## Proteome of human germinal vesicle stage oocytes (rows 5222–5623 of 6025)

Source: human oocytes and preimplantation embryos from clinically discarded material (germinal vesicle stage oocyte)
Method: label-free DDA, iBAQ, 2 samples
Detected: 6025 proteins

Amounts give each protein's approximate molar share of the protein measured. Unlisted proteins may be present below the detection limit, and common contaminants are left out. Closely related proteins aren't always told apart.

GTF3C1: 0.65 ppm; ODAD4: 0.65 ppm; RAPGEF6: 0.65 ppm; PALLD: 0.65 ppm; WDR81: 0.65 ppm; EVI5L: 0.65 ppm; PRR5: 0.65 ppm; SNX33: 0.64 ppm; KIF18A: 0.64 ppm; SAFB2: 0.64 ppm; LLGL1: 0.64 ppm; PLEKHF2: 0.64 ppm; EXTL2: 0.64 ppm; ARID2: 0.64 ppm; TCHP: 0.64 ppm; SPEN: 0.64 ppm; ESPL1: 0.64 ppm; AGO2: 0.64 ppm.
GCA: 0.64 ppm; RAD54L2: 0.63 ppm; ZNF574: 0.63 ppm; SLC5A6: 0.63 ppm; LDAH: 0.63 ppm; STEEP1: 0.63 ppm; LGMN: 0.63 ppm; NUDT11: 0.63 ppm; POLR3C: 0.63 ppm; CRTC3: 0.63 ppm; CDK5RAP1: 0.63 ppm; RTEL1: 0.63 ppm; LAMB2: 0.63 ppm; EEA1: 0.63 ppm; NAA25: 0.62 ppm; VANGL2: 0.62 ppm; DIS3L2: 0.62 ppm; HECA: 0.62 ppm.
ZNF423: 0.62 ppm; FCHSD2: 0.62 ppm; TJP3: 0.62 ppm; PHTF1: 0.62 ppm; MRPS9: 0.62 ppm; GGCX: 0.62 ppm; GABPA: 0.62 ppm; MICU1: 0.61 ppm; GLI3: 0.61 ppm; RFXANK: 0.61 ppm; RBM28: 0.61 ppm; ZNF724: 0.61 ppm; RBL1: 0.61 ppm; NRDE2: 0.61 ppm; NUP188: 0.61 ppm; KATNAL1: 0.61 ppm; FLII: 0.61 ppm; MIOS: 0.61 ppm.
CENPVL3: 0.61 ppm; PPRC1: 0.6 ppm; FHL2: 0.6 ppm; ACAD10: 0.6 ppm; UNC5D: 0.6 ppm; LUZP1: 0.6 ppm; CCAR1: 0.6 ppm; ZNF148: 0.6 ppm; ENTPD4: 0.6 ppm; SPRYD3: 0.6 ppm; UPF3B: 0.6 ppm; ZNF513: 0.6 ppm; MAP1A: 0.6 ppm; PRPF3: 0.6 ppm; MRTO4: 0.6 ppm; NUDT22: 0.6 ppm; SLC27A2: 0.6 ppm; KIF15: 0.6 ppm.
NCOA6: 0.59 ppm; FAM135A: 0.59 ppm; NEK4: 0.59 ppm; PKDCC: 0.59 ppm; SLC2A10: 0.59 ppm; C15orf39: 0.59 ppm; OSBPL1A: 0.59 ppm; CEP76: 0.59 ppm; ARFIP1: 0.59 ppm; ZNF579: 0.59 ppm; ERCC3: 0.59 ppm; ZNF567: 0.59 ppm; ZNF746: 0.59 ppm; PUS7L: 0.59 ppm; SHARPIN: 0.58 ppm; PPM1G: 0.58 ppm; ANKZF1: 0.58 ppm; MOSPD2: 0.58 ppm.
INPP4A: 0.58 ppm; BBS4: 0.58 ppm; U2AF2: 0.58 ppm; DDX24: 0.58 ppm; HOMEZ: 0.58 ppm; NELFA: 0.58 ppm; RENBP: 0.58 ppm; CYB5R4: 0.58 ppm; CAPN5: 0.57 ppm; CUL2: 0.57 ppm; NDRG4: 0.57 ppm; RBM18: 0.57 ppm; TPD52L1: 0.57 ppm; WAC: 0.57 ppm; PEX1: 0.57 ppm; DOK1: 0.57 ppm; PTPRA: 0.57 ppm; TGDS: 0.57 ppm.
PHF8: 0.57 ppm; LIN54: 0.57 ppm; BOP1: 0.57 ppm; SNRK: 0.57 ppm; TCN2: 0.57 ppm; RAB34: 0.57 ppm; STN1: 0.57 ppm; CDR2: 0.57 ppm; TMTC3: 0.57 ppm; SFMBT1: 0.56 ppm; DOCK5: 0.56 ppm; PKN2: 0.56 ppm; TPRN: 0.56 ppm; CLTCL1: 0.56 ppm; PPM1L: 0.56 ppm; FAM117A: 0.56 ppm; PHC1: 0.56 ppm; RDH11: 0.56 ppm.
METTL13: 0.56 ppm; CDKL5: 0.56 ppm; TMEM129: 0.55 ppm; ATG13: 0.55 ppm; STRADB: 0.55 ppm; USP35: 0.55 ppm; RNPC3: 0.55 ppm; PPP1R3D: 0.55 ppm; CRPPA: 0.55 ppm; HMOX1: 0.55 ppm; NPR1: 0.55 ppm; KAT2A: 0.55 ppm; NCOA4: 0.55 ppm; SUCLG2: 0.55 ppm; NCAPH2: 0.55 ppm; DHPS: 0.55 ppm; MAPK8: 0.55 ppm; HNRNPAB: 0.55 ppm.
SUPT5H: 0.54 ppm; KAT6A: 0.54 ppm; ZFP14: 0.54 ppm; INCENP: 0.54 ppm; STIL: 0.54 ppm; SLC4A11: 0.54 ppm; EXOSC7: 0.54 ppm; ARHGEF26: 0.54 ppm; INTS9: 0.54 ppm; KIF20A: 0.54 ppm; MATN2: 0.54 ppm; PDK1: 0.54 ppm; EEFSEC: 0.53 ppm; FSTL1: 0.53 ppm; PIK3R1: 0.53 ppm; ERCC8: 0.53 ppm; SNRNP40: 0.53 ppm; AGAP1: 0.53 ppm.
NCOA2: 0.53 ppm; CPNE3: 0.53 ppm; TTC39A: 0.53 ppm; SMARCC2: 0.53 ppm; RPS6KB1: 0.53 ppm; SH3BP4: 0.53 ppm; STK3: 0.53 ppm; SNAPC3: 0.53 ppm; NUAK2: 0.52 ppm; TRIM65: 0.52 ppm; BRWD3: 0.52 ppm; TRIM68: 0.52 ppm; CNN1: 0.52 ppm; PNP: 0.52 ppm; KRI1: 0.52 ppm; NHSL1: 0.52 ppm; ANGEL1: 0.52 ppm; NSMCE3: 0.52 ppm.
TMX3: 0.52 ppm; OTULINL: 0.52 ppm; ZNF217: 0.52 ppm; PLOD1: 0.52 ppm; CEP350: 0.52 ppm; CNOT6: 0.52 ppm; ZIK1: 0.52 ppm; AARSD1: 0.52 ppm; RABGGTB: 0.51 ppm; MAST2: 0.51 ppm; PRRC2B: 0.51 ppm; TOPBP1: 0.51 ppm; HECW2: 0.51 ppm; SELENOO: 0.51 ppm; TRIM21: 0.51 ppm; PPIG: 0.51 ppm; PLA2G4A: 0.5 ppm; WNK2: 0.5 ppm.
AHDC1: 0.5 ppm; BTD: 0.5 ppm; CENPE: 0.5 ppm; TOP2A: 0.5 ppm; ZYX: 0.5 ppm; LFNG: 0.5 ppm; JMY: 0.5 ppm; KBTBD11: 0.5 ppm; EAPP: 0.5 ppm; CCDC77: 0.5 ppm; POLR1B: 0.5 ppm; GTSE1: 0.49 ppm; NUP58: 0.49 ppm; DPP10: 0.49 ppm; ATG2A: 0.49 ppm; G2E3: 0.49 ppm; TGS1: 0.49 ppm; INTS4: 0.49 ppm.
SCAP: 0.49 ppm; TRMT12: 0.49 ppm; LIX1L: 0.49 ppm; GTF2A2: 0.49 ppm; ASCC2: 0.49 ppm; TAF6: 0.48 ppm; FAM118B: 0.48 ppm; TSPYL1: 0.48 ppm; NOL11: 0.48 ppm; TIMELESS: 0.48 ppm; YTHDC2: 0.48 ppm; MIER1: 0.48 ppm; PRAG1: 0.48 ppm; USP34: 0.48 ppm; CDC42BPG: 0.48 ppm; TNRC18: 0.48 ppm; DNTTIP2: 0.48 ppm; UBE3B: 0.48 ppm.
JAM2: 0.48 ppm; PCIF1: 0.48 ppm; DPY19L1: 0.48 ppm; CABIN1: 0.48 ppm; C17orf75: 0.48 ppm; MYO1C: 0.48 ppm; CCDC61: 0.47 ppm; PTGIS: 0.47 ppm; BBX: 0.47 ppm; GRAMD4: 0.47 ppm; DHX34: 0.47 ppm; PLIN2: 0.47 ppm; BHMT: 0.47 ppm; PLCL2: 0.47 ppm; LRP8: 0.47 ppm; FLNC: 0.47 ppm; CUL7: 0.47 ppm; KDM5C: 0.47 ppm.
NACC1: 0.47 ppm; ADAMTS7: 0.47 ppm; SAPCD2: 0.47 ppm; LCORL: 0.47 ppm; RAF1: 0.47 ppm; PKP2: 0.47 ppm; WBP11: 0.46 ppm; RBM15: 0.46 ppm; ADSS1: 0.46 ppm; MRPL13: 0.46 ppm; EDIL3: 0.46 ppm; ARID3A: 0.46 ppm; EEF2K: 0.46 ppm; ABLIM1: 0.46 ppm; TTC12: 0.46 ppm; USP4: 0.46 ppm; MCRIP1: 0.46 ppm; JADE2: 0.45 ppm.
NUP155: 0.45 ppm; KIDINS220: 0.45 ppm; NKAP: 0.45 ppm; TMEM87B: 0.45 ppm; CSTF1: 0.45 ppm; TTI1: 0.45 ppm; SETD7: 0.45 ppm; COL6A2: 0.45 ppm; STRIP2: 0.45 ppm; CNOT2: 0.45 ppm; SIK2: 0.45 ppm; GATAD2A: 0.45 ppm; ZNF57: 0.45 ppm; TENM4: 0.44 ppm; DAB2: 0.44 ppm; CWC27: 0.44 ppm; ABHD4: 0.44 ppm; MALSU1: 0.44 ppm.
NAGPA: 0.44 ppm; MRPL3: 0.44 ppm; ESS2: 0.44 ppm; PTPN2: 0.44 ppm; ATP13A2: 0.44 ppm; MEMO1: 0.44 ppm; SLK: 0.44 ppm; SERINC5: 0.44 ppm; ZSCAN29: 0.44 ppm; PKD2: 0.44 ppm; WWC1: 0.43 ppm; SGK3: 0.43 ppm; CRELD1: 0.43 ppm; BTBD9: 0.43 ppm; PTPN13: 0.43 ppm; QTRT1: 0.43 ppm; ABR: 0.43 ppm; IPP: 0.43 ppm.
GLS2: 0.43 ppm; IFT80: 0.43 ppm; TK1: 0.43 ppm; PAPOLG: 0.43 ppm; JAG1: 0.43 ppm; CLIC6: 0.42 ppm; GTF2H3: 0.42 ppm; BRINP1: 0.42 ppm; TELO2: 0.42 ppm; LRCH4: 0.42 ppm; CFAP298: 0.42 ppm; DIP2A: 0.42 ppm; RNF26: 0.42 ppm; SH3GL3: 0.42 ppm; TAPT1: 0.42 ppm; FAM193B: 0.42 ppm; ZNF384: 0.41 ppm; SAFB: 0.41 ppm.
EPHB4: 0.41 ppm; TASOR: 0.41 ppm; SLFN5: 0.41 ppm; SF3B1: 0.41 ppm; PHF3: 0.41 ppm; NPRL2: 0.41 ppm; LRIG1: 0.41 ppm; AP5B1: 0.41 ppm; ZFP3: 0.41 ppm; DHX16: 0.4 ppm; BRD7: 0.4 ppm; PLEKHA5: 0.4 ppm; IRX2: 0.4 ppm; PNPLA2: 0.4 ppm; TTI2: 0.4 ppm; DISP1: 0.4 ppm; PLEKHH1: 0.4 ppm; INTS2: 0.4 ppm.
ARHGAP10: 0.4 ppm; KIZ: 0.4 ppm; KDM4A: 0.4 ppm; ANKRD13C: 0.4 ppm; KAT6B: 0.4 ppm; MAP3K2: 0.4 ppm; PARP4: 0.4 ppm; ASXL3: 0.4 ppm; SAAL1: 0.4 ppm; AJUBA: 0.39 ppm; PDE5A: 0.39 ppm; USP32: 0.39 ppm; TRAPPC10: 0.39 ppm; HEATR1: 0.39 ppm; ALG3: 0.39 ppm; NCOR2: 0.39 ppm; EPS8: 0.39 ppm; RCL1: 0.39 ppm.
RPRD2: 0.39 ppm; MED24: 0.39 ppm; NCOR1: 0.39 ppm; DUS2: 0.38 ppm; AMIGO2: 0.38 ppm; NUDT12: 0.38 ppm; CNKSR2: 0.38 ppm; SASH1: 0.38 ppm; ANGEL2: 0.38 ppm; RGS12: 0.38 ppm; IFT70A: 0.38 ppm; PRKCA: 0.37 ppm; CIZ1: 0.37 ppm; RGPD3: 0.37 ppm; FURIN: 0.37 ppm; GPC6: 0.37 ppm; ZGPAT: 0.37 ppm; FGFR2: 0.37 ppm.
XYLT2: 0.37 ppm; ZSWIM8: 0.37 ppm; SMTN: 0.37 ppm; EPG5: 0.37 ppm; PPP1R37: 0.37 ppm; RNF169: 0.37 ppm; BYSL: 0.37 ppm; RC3H2: 0.37 ppm; STIM1: 0.37 ppm; ZNF462: 0.37 ppm; MARK1: 0.37 ppm; PDLIM7: 0.36 ppm; RCOR2: 0.36 ppm; COMT: 0.36 ppm; STAT6: 0.36 ppm; NAV2: 0.36 ppm; AP1G2: 0.36 ppm; TUT7: 0.36 ppm.
RPS6KA2: 0.36 ppm; NUMBL: 0.36 ppm; NEO1: 0.36 ppm; KLHDC9: 0.36 ppm; RPF1: 0.36 ppm; FAM117B: 0.36 ppm.